## Triticum aestivum LOC123045772 – galactinol--sucrose galactosyltransferase [A0A3B6CB33]

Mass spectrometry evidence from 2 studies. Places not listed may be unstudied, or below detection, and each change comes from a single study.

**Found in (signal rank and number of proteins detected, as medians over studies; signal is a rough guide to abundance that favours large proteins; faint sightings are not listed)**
* leaf — no. 1500 of 4100 (1 study)
* root — no. 4000 of 6100 (1 study)

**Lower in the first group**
* leaves of hydroponically grown wheat seedlings (cultivar Leningradskaya 6) | drought (20% PEG-6000, 8 days) vs control | 1.4× (n=3)